## RPSA (Small ribosomal subunit protein uS2) in Bos taurus [P26452]

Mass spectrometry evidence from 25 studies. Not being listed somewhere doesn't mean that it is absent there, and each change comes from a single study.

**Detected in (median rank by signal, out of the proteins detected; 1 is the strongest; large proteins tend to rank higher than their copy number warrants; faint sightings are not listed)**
* granulosa cells; #120 of 4100 (1 study)
* corpus luteum; #81 of 1700 (1 study)
* cumulus cells; #95 of 2100 (1 study)
* anterior pituitary; #160 of 3800 (1 study)
* peripheral blood lymphocytes; #140 of 1900 (1 study)
* endometrial epithelial cells; #140 of 1700 (1 study)
* soft palate epithelial cells (Bos taurus with Foot-and-mouth disease virus); #190 of 2400 (1 study)
* blastocyst; #190 of 2200 (2 studies, 100 to 270)
* testis; #270 of 4400 (1 study)
* submandibular gland; #260 of 3100 (1 study)
* kidney; #550 of 5200 (1 study)
* rumen epithelium; #420 of 3000 (1 study)
* liver; #220 of 720 (1 study)
* MDBK cells; #500 of 3100 (1 study)
* MDBK cells (Bos taurus with Caprine alphaherpesvirus 1); #510 of 3100 (1 study)
* arcuate nucleus; #700 of 4300 (1 study)
* milk somatic cells; #460 of 1500 (1 study)
* oocytes; #330 of 560 (1 study)
* 8-12 cell embryo; #620 of 1600 (1 study)
* skeletal muscle; #530 of 940 (1 study)
* cerebral cortex; #760 of 1200 (1 study)
* embryo; #950 of 1700 (1 study)
* 4-6 cell embryo; #1000 of 1600 (1 study)
* myoblasts; #2400 of 4800 (1 study)

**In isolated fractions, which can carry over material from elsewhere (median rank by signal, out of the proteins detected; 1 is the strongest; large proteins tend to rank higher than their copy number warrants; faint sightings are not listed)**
* ovarian medulla, decellularized extracellular matrix; #170 of 2200 (1 study)
* endometrium, decellularized extracellular matrix; #170 of 1900 (1 study)
* ovarian cortex, decellularized extracellular matrix; #180 of 1900 (1 study)
* oviduct, decellularized extracellular matrix; #220 of 2500 (1 study)
* uterine fluid, extracellular vesicles; #530 of 2100 (1 study)

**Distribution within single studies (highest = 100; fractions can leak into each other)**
* blastocyst 100, 8-12 cell embryo 34, 4-6 cell embryo 18

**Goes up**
* blastocyst vs 8-12 cell stage, in pools of 4 in vivo-developed embryos from Holstein donor cows: 5.5x (n=4)

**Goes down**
* estrous cycle day 8-12 vs day 5-7, in corpus luteum of German Fleckvieh dairy cows: 1.6x (n=8)

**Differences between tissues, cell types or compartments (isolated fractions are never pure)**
* outer cortex region 1 vs outer cortex region 2, in soluble fraction of lens cortex fiber cells from bovine lenses: 3.6x higher (n=4)